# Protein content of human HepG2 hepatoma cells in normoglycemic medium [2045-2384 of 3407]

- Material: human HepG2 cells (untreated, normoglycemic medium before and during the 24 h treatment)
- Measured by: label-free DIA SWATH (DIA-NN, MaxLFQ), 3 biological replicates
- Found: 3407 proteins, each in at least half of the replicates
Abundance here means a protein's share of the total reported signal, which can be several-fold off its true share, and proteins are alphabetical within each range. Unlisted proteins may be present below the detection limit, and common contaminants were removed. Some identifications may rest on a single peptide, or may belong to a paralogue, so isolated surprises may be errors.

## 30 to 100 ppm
AATF (Protein AATF) [Q9NY61]; ABHD11 (sn-1-specific diacylglycerol lipase ABHD11) [Q8NFV4]; ABI1 (Abl interactor 1) [Q8IZP0]; ADD1 (Alpha-adducin) [P35611]; ADPRHL2; AGPAT1 (1-acyl-sn-glycerol-3-phosphate acyltransferase alpha) [Q99943]; AGPAT5 (1-acyl-sn-glycerol-3-phosphate acyltransferase epsilon) [Q9NUQ2]; AIG1 (Androgen-induced gene 1 protein) [Q9NVV5]; ALAD (Delta-aminolevulinic acid dehydratase) [P13716].
ALG1 (Chitobiosyldiphosphodolichol beta-mannosyltransferase) [Q9BT22]; ANLN (Anillin) [Q9NQW6]; AP1S1 (AP-1 complex subunit sigma-1A) [P61966]; APOL2 (Apolipoprotein L2) [Q9BQE5]; APOO (MICOS complex subunit MIC26) [Q9BUR5]; AQR (RNA helicase aquarius) [O60306]; ARF3 (ADP-ribosylation factor 3) [P61204]; ARFGAP2 (ADP-ribosylation factor GTPase-activating protein 2) [Q8N6H7]; ARFIP2 (Arfaptin-2) [P53365].
ARHGEF1 (Rho guanine nucleotide exchange factor 1) [Q92888]; ARMCX3 (Armadillo repeat-containing X-linked protein 3) [Q9UH62]; ARRB1 (Beta-arrestin-1) [P49407]; ATAD1 (Outer mitochondrial transmembrane helix translocase) [Q8NBU5]; ATP13A1 (Endoplasmic reticulum transmembrane helix translocase) [Q9HD20]; ATP2B1 (Plasma membrane calcium-transporting ATPase 1) [P20020]; ATP6V1F (V-type proton ATPase subunit F) [Q16864]; AURKA (Aurora kinase A) [O14965]; B2M (Beta-2-microglobulin) [P61769].
BABAM2 (BRISC and BRCA1-A complex member 2) [Q9NXR7]; BAIAP2 (BAR/IMD domain-containing adapter protein 2) [Q9UQB8]; BCAR1 (Breast cancer anti-estrogen resistance protein 1) [P56945]; BCS1L (Mitochondrial chaperone BCS1) [Q9Y276]; BET1L (BET1-like protein) [Q9NYM9]; BIS; BPHL (Serine hydrolase BPHL) [Q86WA6]; BUD31 (Protein BUD31 homolog) [P41223]; BXDC2.
C19orf25 (UPF0449 protein C19orf25) [Q9UFG5]; c371H6.2 (Nucleoside diphosphate kinase); C4A (Complement C4-A) [P0C0L4]; C9orf32; CABC1; CAMK1 (Calcium/calmodulin-dependent protein kinase type 1) [Q14012]; CASP7 (Caspase-7) [P55210]; CAST (Calpastatin) [P20810]; CBR4 (3-oxoacyl-[acyl-carrier-protein] reductase) [Q8N4T8].
CBX1 (Chromobox protein homolog 1) [P83916]; CCDC12 (Coiled-coil domain-containing protein 12) [Q8WUD4]; CCDC43 (Coiled-coil domain-containing protein 43) [Q96MW1]; CCDC51 (Mitochondrial potassium channel) [Q96ER9]; CCDC7 (Coiled-coil domain-containing protein 7) [Q96M83]; CCDC9 (Coiled-coil domain-containing protein 9) [Q9Y3X0]; CCNK (Cyclin-K) [O75909]; CD36 (Platelet glycoprotein 4) [P16671]; CDC123 (Translation initiation factor eIF2 assembly protein) [O75794].
CDC73 (Parafibromin) [Q6P1J9]; CDK5 (Cyclin-dependent kinase 5) [Q00535]; CDK9 (Cyclin-dependent kinase 9) [P50750]; CENPV (Centromere protein V) [Q7Z7K6]; CEP43 (Centrosomal protein 43) [O95684]; CERS4 (Ceramide synthase 4) [Q9HA82]; CHP; CLASP1 (CLIP-associating protein 1) [Q7Z460]; CLCN7 (H(+)/Cl(-) exchange transporter 7) [P51798].
CLPTM1L (Lipid scramblase CLPTM1L) [Q96KA5]; CNOT1 (CCR4-NOT transcription complex subunit 1) [A5YKK6]; COG2 (Conserved oligomeric Golgi complex subunit 2) [Q14746]; COG6 (Conserved oligomeric Golgi complex subunit 6) [Q9Y2V7]; COMMD2 (COMM domain-containing protein 2) [Q86X83]; COPS7B (COP9 signalosome complex subunit 7b) [Q9H9Q2]; COX7A2L (Cytochrome c oxidase subunit 7A2-like, mitochondrial) [O14548]; CPE (Carboxypeptidase E) [P16870]; CPSF4 (Cleavage and polyadenylation specificity factor subunit 4) [O95639].
CRAT (Carnitine O-acetyltransferase) [P43155]; CRIP2 (Cysteine-rich protein 2) [P52943]; CRTAP (Cartilage-associated protein) [O75718]; CUL1 (Cullin-1) [Q13616]; CUL2 (Cullin-2) [Q13617]; D2HGDH (D-2-hydroxyglutarate dehydrogenase, mitochondrial) [Q8N465]; DCTN1 (Dynactin subunit 1) [Q14203]; DDB2 (DNA damage-binding protein 2) [Q92466]; DDX20 (Probable ATP-dependent RNA helicase DDX20) [Q9UHI6].
DDX24 (ATP-dependent RNA helicase DDX24) [Q9GZR7]; DDX41 (Probable ATP-dependent RNA helicase DDX41) [Q9UJV9]; DFNA5; DHODH (Dihydroorotate dehydrogenase (quinone), mitochondrial) [Q02127]; DHPS (Deoxyhypusine synthase) [P49366]; DHRS3 (Short-chain dehydrogenase/reductase 3) [O75911]; DIMT1 (Dimethyladenosine transferase) [Q9UNQ2]; DIP2B (Disco-interacting protein 2 homolog B) [Q9P265]; DKFZp313A0825 (Uncharacterized protein DKFZp313A0825).
DKFZp434I2435 (Uncharacterized protein DKFZp434I2435); DKFZp434L1715 (WD repeat-containing protein 11); DKFZp667O1614 (Mitochondrial thiamine pyrophosphate carrier); DKFZp686G2045 (Uncharacterized protein DKFZp686G2045); DKFZp686P12272 (Lipid droplet-regulating VLDL assembly factor AUP1); DKFZp781C0419 (Methionine aminopeptidase); DMAC2L (ATP synthase subunit s, mitochondrial) [Q99766]; DNAAF5 (Dynein axonemal assembly factor 5) [Q86Y56]; DNASE2 (Deoxyribonuclease-2-alpha) [O00115].
DPM3 (Dolichol-phosphate mannosyltransferase subunit 3) [Q9P2X0]; DRAP1 (Dr1-associated corepressor) [Q14919]; DRG1 (Developmentally-regulated GTP-binding protein 1) [Q9Y295]; EARS2 (Nondiscriminating glutamyl-tRNA synthetase EARS2, mitochondrial) [Q5JPH6]; ELAC2 (Zinc phosphodiesterase ELAC protein 2) [Q9BQ52]; ELMOD2 (ELMO domain-containing protein 2) [Q8IZ81]; EMC2 (ER membrane protein complex subunit 2) [Q15006]; EMD (Emerin) [P50402]; EPS15L1 (Epidermal growth factor receptor substrate 15-like 1) [Q9UBC2].
EVA1A (Protein eva-1 homolog A) [Q9H8M9]; EXOC1 (Exocyst complex component 1) [Q9NV70]; EXOC2 (Exocyst complex component 2) [Q96KP1]; EXOC4 (Exocyst complex component 4) [Q96A65]; EXOC5 (Exocyst complex component 5) [O00471]; EXOSC9 (Exosome complex component RRP45) [Q06265]; FABP3 (Fatty acid-binding protein, heart) [P05413]; FAHD2A (Oxaloacetate tautomerase FAHD2A, mitochondrial) [Q96GK7]; FAM107B (Protein FAM107B) [Q9H098].
FGFR4 (Fibroblast growth factor receptor 4) [P22455]; FLJ20397; FOXRED1 (FAD-dependent oxidoreductase domain-containing protein 1) [Q96CU9]; FRG1 (Protein FRG1) [Q14331]; FUCA2 (Plasma alpha-L-fucosidase) [Q9BTY2]; FXR2 (RNA-binding protein FXR2) [P51116]; GABARAPL2 (Gamma-aminobutyric acid receptor-associated protein-like 2) [P60520]; GAPVD1 (GTPase-activating protein and VPS9 domain-containing protein 1) [Q14C86]; GBF1 (Golgi-specific brefeldin A-resistance guanine nucleotide exchange factor 1) [Q92538].
GCC2 (GRIP and coiled-coil domain-containing protein 2) [Q8IWJ2]; GINS3 (DNA replication complex GINS protein PSF3) [Q9BRX5]; GIPC1 (PDZ domain-containing protein GIPC1) [O14908]; GIPC2 (PDZ domain-containing protein GIPC2) [Q8TF65]; GIT1 (ARF GTPase-activating protein GIT1) [Q9Y2X7]; GNE (Bifunctional UDP-N-acetylglucosamine 2-epimerase/N-acetylmannosamine kinase) [Q9Y223]; GOSR1 (Golgi SNAP receptor complex member 1) [O95249]; GPHN (Gephyrin) [Q9NQX3]; GPX4 (Phospholipid hydroperoxide glutathione peroxidase GPX4) [P36969].
GTF2A2 (Transcription initiation factor IIA subunit 2) [P52657]; GTF2F2 (General transcription factor IIF subunit 2) [P13984]; GTF3C3 (General transcription factor 3C polypeptide 3) [Q9Y5Q9]; GTF3C4 (General transcription factor 3C polypeptide 4) [Q9UKN8]; HBS1L (HBS1-like protein) [Q9Y450]; hCG_23373 (ADP-ribosylation factor-like protein 2); hCG_27198 (HCG27198, isoform CRA_a); HDAC2 (Histone deacetylase 2) [Q92769]; HDGFL2 (Hepatoma-derived growth factor-related protein 2) [Q7Z4V5].
HEL-S-20; HEL-S-8a; HIGD2A (HIG1 domain family member 2A, mitochondrial) [Q9BW72]; HS1BP3 (HCLS1-binding protein 3) [Q53T59]; HSIL5R2; HSPA12A (Heat shock 70 kDa protein 12A) [O43301]; HSPB11; IGF2BP3 (Insulin-like growth factor 2 mRNA-binding protein 3) [O00425]; IL18 (Interleukin-18) [Q14116].
INF2 (Inverted formin-2) [Q27J81]; ITM2B (Integral membrane protein 2B) [Q9Y287]; ITPK1 (Inositol-tetrakisphosphate 1-kinase) [Q13572]; ITPR3 (Inositol 1,4,5-trisphosphate-gated calcium channel ITPR3) [Q14573]; JMJD6 (Bifunctional arginine demethylase and lysyl-hydroxylase JMJD6) [Q6NYC1]; KDM3B (Lysine-specific demethylase 3B) [Q7LBC6]; KHDRBS3 (KH domain-containing, RNA-binding, signal transduction-associated protein 3) [O75525]; KPNA4 (Importin subunit alpha-3) [O00629]; LARP4 (La-related protein 4) [Q71RC2].
LAS1L (Ribosomal biogenesis protein LAS1L) [Q9Y4W2]; LEMD2 (LEM domain-containing protein 2) [Q8NC56]; LIN28B (Protein lin-28 homolog B) [Q6ZN17]; LOC115098; LOC728138 (LOC728138 protein); LPP (Lipoma-preferred partner) [Q93052]; LRBA (Lipopolysaccharide-responsive and beige-like anchor protein) [P50851]; LRRC40 (Leucine-rich repeat-containing protein 40) [Q9H9A6]; LSM14A (Protein LSM14 homolog A) [Q8ND56].
LSR (Lipolysis-stimulated lipoprotein receptor) [Q86X29]; LTB4DH; MACROD1 (ADP-ribose glycohydrolase MACROD1) [Q9BQ69]; MAD1L1 (Mitotic spindle assembly checkpoint protein MAD1) [Q9Y6D9]; MAN2A1 (Alpha-mannosidase 2) [Q16706]; MAP2K1 (Dual specificity mitogen-activated protein kinase kinase 1) [Q02750]; MAPK9 (Mitogen-activated protein kinase 9) [P45984]; MBNL3 (Muscleblind-like protein 3) [Q9NUK0]; mcdrh.
MED4 (Mediator of RNA polymerase II transcription subunit 4) [Q9NPJ6]; METTL14 (N(6)-adenosine-methyltransferase non-catalytic subunit METTL14) [Q9HCE5]; MGAT1 (Alpha-1,3-mannosyl-glycoprotein 2-beta-N-acetylglucosaminyltransferase) [P26572]; MGC10911; MGMT (Methylated-DNA--protein-cysteine methyltransferase) [P16455]; MMS19 (MMS19 nucleotide excision repair protein homolog) [Q96T76]; MORF4L2 (Mortality factor 4-like protein 2) [Q15014]; MRM1 (rRNA methyltransferase 1, mitochondrial) [Q6IN84]; MRPL14 (Large ribosomal subunit protein uL14m) [Q6P1L8].
MRPL2 (Large ribosomal subunit protein uL2m) [Q5T653]; MRPL24 (Large ribosomal subunit protein uL24m) [Q96A35]; MRPL48 (Large ribosomal subunit protein mL48) [Q96GC5]; MRPS10 (Small ribosomal subunit protein uS10m) [P82664]; MRPS12 (Small ribosomal subunit protein uS12m) [O15235]; MRPS30 (Large ribosomal subunit protein mL65) [Q9NP92]; MTAP (S-methyl-5'-thioadenosine phosphorylase) [Q13126]; MTIF2 (Translation initiation factor IF-2, mitochondrial) [P46199]; MTREX (Exosome RNA helicase MTR4) [P42285].
MTSS1 (Protein MTSS 1) [O43312]; MTX2 (Metaxin-2) [O75431]; MYO1D (Unconventional myosin-Id) [O94832]; MYRF (Myelin regulatory factor) [Q9Y2G1]; NAGK (N-acetyl-D-glucosamine kinase) [Q9UJ70]; NCAPH (Condensin complex subunit 2) [Q15003]; NDUFA3 (NADH dehydrogenase [ubiquinone] 1 alpha subcomplex subunit 3) [O95167]; NDUFA7 (NADH dehydrogenase [ubiquinone] 1 alpha subcomplex subunit 7) [O95182]; NDUFAF5 (Arginine-hydroxylase NDUFAF5, mitochondrial) [Q5TEU4].
NECTIN2 (Nectin-2) [Q92692]; NELF-E; NOP16 (Nucleolar protein 16) [Q9Y3C1]; NOSIP (Nitric oxide synthase-interacting protein) [Q9Y314]; NR2A1; NSUN4 (5-cytosine rRNA methyltransferase NSUN4) [Q96CB9]; NUP35 (Nucleoporin NUP35) [Q8NFH5]; NUP58 (Nucleoporin p58/p45) [Q9BVL2]; OAS2 (2'-5'-oligoadenylate synthase 2) [P29728].
OXSR1 (Serine/threonine-protein kinase OSR1) [O95747]; P3H4 (Endoplasmic reticulum protein SC65) [Q92791]; PDCD4 (Programmed cell death protein 4) [Q53EL6]; PDLIM5 (PDZ and LIM domain protein 5) [Q96HC4]; PDXP (Chronophin) [Q96GD0]; PELP1 (Proline-, glutamic acid- and leucine-rich protein 1) [Q8IZL8]; PEX11B (Peroxisomal membrane protein 11B) [O96011]; PFKM (ATP-dependent 6-phosphofructokinase, muscle type) [P08237]; PGCP.
PICALM (Phosphatidylinositol-binding clathrin assembly protein) [Q13492]; PIEZO2 (Piezo-type mechanosensitive ion channel component 2) [Q9H5I5]; PIN4 (Peptidyl-prolyl cis-trans isomerase NIMA-interacting 4) [Q9Y237]; PLAA (Phospholipase A-2-activating protein) [Q9Y263]; PLS1 (Plastin-1) [Q14651]; PNO1 (RNA-binding protein PNO1) [Q9NRX1]; POFUT2 (GDP-fucose protein O-fucosyltransferase 2) [Q9Y2G5]; POGLUT1 (Protein O-glucosyltransferase 1) [Q8NBL1]; POLI (DNA polymerase iota) [Q9UNA4].
POLR2H (DNA-directed RNA polymerases I, II, and III subunit RPABC3) [P52434]; POLR3C (DNA-directed RNA polymerase III subunit RPC3) [Q9BUI4]; PPIL3 (Peptidyl-prolyl cis-trans isomerase-like 3) [Q9H2H8]; PPIL4 (Peptidyl-prolyl cis-trans isomerase-like 4) [Q8WUA2]; PPM1A (Protein phosphatase 1A) [P35813]; PPP2R5D (Serine/threonine-protein phosphatase 2A 56 kDa regulatory subunit delta isoform) [Q14738]; PPP6C (Serine/threonine-protein phosphatase 6 catalytic subunit) [O00743]; PQBP1 (Polyglutamine-binding protein 1) [O60828]; PRKACA (cAMP-dependent protein kinase catalytic subunit alpha) [P17612].
PRPF4B; PTGES3L-AARSD1; PUS7 (Pseudouridylate synthase 7 homolog) [Q96PZ0]; RAB31 (Ras-related protein Rab-31) [Q13636]; RAB3GAP2 (Rab3 GTPase-activating protein non-catalytic subunit) [Q9H2M9]; RAB4A (Ras-related protein Rab-4A) [P20338]; RABAC1 (Prenylated Rab acceptor protein 1) [Q9UI14]; RAE1 (mRNA export factor RAE1) [P78406]; RAP1B (Ras-related protein Rap-1b) [P61224].
RBBP5 (Retinoblastoma-binding protein 5) [Q15291]; RBM27 (RNA-binding protein 27) [Q9P2N5]; RBM33 (RNA-binding protein 33) [Q96EV2]; RBM42 (RNA-binding protein 42) [Q9BTD8]; RBM7 (RNA-binding protein 7) [Q9Y580]; RCOR3 (REST corepressor 3) [Q9P2K3]; RDH11 (Retinol dehydrogenase 11) [Q8TC12]; RDH14 (Retinol dehydrogenase 14) [Q9HBH5]; RHEB (GTP-binding protein Rheb) [Q15382].
RHOT1 (Mitochondrial Rho GTPase 1) [Q8IXI2]; RIF1 (Telomere-associated protein RIF1) [Q5UIP0]; RING1 (E3 ubiquitin-protein ligase RING1) [Q06587]; RMDN1 (Regulator of microtubule dynamics protein 1) [Q96DB5]; RNF103-CHMP3 (RNF103-CHMP3 readthrough); RNF114 (E3 ubiquitin-protein ligase RNF114) [Q9Y508]; RSPRY1 (RING finger and SPRY domain-containing protein 1) [Q96DX4]; RTCA (RNA 3'-terminal phosphate cyclase) [O00442]; SCAMP2 (Secretory carrier-associated membrane protein 2) [O15127].
SCARB2 (Lysosome membrane protein 2) [Q14108]; SCYL1 (N-terminal kinase-like protein) [Q96KG9]; SDF2 (Stromal cell-derived factor 2) [Q99470]; SEC11C (Signal peptidase complex catalytic subunit SEC11C) [Q9BY50]; SERPINA5 (Plasma serine protease inhibitor) [P05154]; SERPINB9 (Serpin B9) [P50453]; SERPINE1 (Plasminogen activator inhibitor 1) [P05121]; SETX (Probable helicase senataxin) [Q7Z333]; SGPL1 (Sphingosine-1-phosphate lyase 1) [O95470].
SH3GLB1 (Endophilin-B1) [Q9Y371]; SIGMAR1 (Sigma non-opioid intracellular receptor 1) [Q99720]; SLC25A15 (Mitochondrial ornithine transporter 1) [Q9Y619]; SLC25A20 (Mitochondrial carnitine/acylcarnitine carrier protein) [O43772]; SLC30A7 (Zinc transporter 7) [Q8NEW0]; SLC7A1 (High affinity cationic amino acid transporter 1) [P30825]; SMARCA4 (SWI/SNF-related matrix-associated actin-dependent regulator of chromatin subfamily A member 4) [P51532]; SMARCA5 (SWI/SNF-related matrix-associated actin-dependent regulator of chromatin subfamily A member 5) [O60264]; SMARCC2 (SWI/SNF complex subunit SMARCC2) [Q8TAQ2].
SMARCE1 (SWI/SNF-related matrix-associated actin-dependent regulator of chromatin subfamily E member 1) [Q969G3]; SMPD4 (Sphingomyelin phosphodiesterase 4) [Q9NXE4]; SMS (Spermine synthase) [P52788]; SNAP29 (Synaptosomal-associated protein 29) [O95721]; SNF8 (Vacuolar-sorting protein SNF8) [Q96H20]; SNX6 (Sorting nexin-6) [Q9UNH7]; SOX9 (Transcription factor SOX-9) [P48436]; SPOUT1 (28S rRNA (uridine-N(3))-methyltransferase) [Q5T280]; SQSTM1 (Sequestosome-1) [Q13501].
SRC (Proto-oncogene tyrosine-protein kinase Src) [P12931]; STAG1 (Cohesin subunit SA-1) [Q8WVM7]; STAT6 (Signal transducer and activator of transcription 6) [P42226]; STEAP3 (Metalloreductase STEAP3) [Q658P3]; SUPT4H1 (Transcription elongation factor SPT4) [P63272]; SURF1 (Surfeit locus protein 1) [Q15526]; SYS1 (Protein SYS1 homolog) [Q8N2H4]; TAF1 (Transcription initiation factor TFIID subunit 1) [P21675]; TBC1D24 (TBC1 domain family member 24) [Q9ULP9].
TBL1XR1 (F-box-like/WD repeat-containing protein TBL1XR1) [Q9BZK7]; TGOLN2 (Trans-Golgi network integral membrane protein 2) [O43493]; TIMM17B (Mitochondrial import inner membrane translocase subunit Tim17-B) [O60830]; TMED1 (Transmembrane emp24 domain-containing protein 1) [Q13445]; TMED7-TICAM2; TMEM165 (Putative divalent cation/proton antiporter TMEM165) [Q9HC07]; TMEM230 (Transmembrane protein 230) [Q96A57]; TNRC5; TRIP12 (E3 ubiquitin-protein ligase TRIP12) [Q14669].
TRMT11 (tRNA (guanine(10)-N(2))-methyltransferase TRMT11) [Q7Z4G4]; TSG101 (Tumor susceptibility gene 101 protein) [Q99816]; TUBA4A (Tubulin alpha-4A chain) [P68366]; TYMS (Thymidylate synthase) [P04818]; UBFD1 (Ubiquitin domain-containing protein UBFD1) [O14562]; UBL4A (Ubiquitin-like protein 4A) [P11441]; UBQLN1 (Ubiquilin-1) [Q9UMX0]; UNG (Uracil-DNA glycosylase) [P13051]; USP13 (Ubiquitin carboxyl-terminal hydrolase 13) [Q92995].
UTP18 (U3 small nucleolar RNA-associated protein 18 homolog) [Q9Y5J1]; VPS16 (Vacuolar protein sorting-associated protein 16 homolog) [Q9H269]; VPS33A (Vacuolar protein sorting-associated protein 33A) [Q96AX1]; VPS52 (Vacuolar protein sorting-associated protein 52 homolog) [Q8N1B4]; VRK1 (Serine/threonine-protein kinase VRK1) [Q99986]; WBSCR16; XPO5 (Exportin-5) [Q9HAV4]; YAP1 (Transcriptional coactivator YAP1) [P46937]; YIF1A (Protein YIF1A) [O95070].
YIPF3 (Protein YIPF3) [Q9GZM5]; ZBTB9 (Zinc finger and BTB domain-containing protein 9) [Q96C00]; ZC3H11A (Zinc finger CCCH domain-containing protein 11A) [O75152]; ZC3H7A (Zinc finger CCCH domain-containing protein 7A) [Q8IWR0]; ZNF598 (E3 ubiquitin-protein ligase ZNF598) [Q86UK7]; ZNRD2 (Protein ZNRD2) [O60232]; ZPR1 (Zinc finger protein ZPR1) [O75312].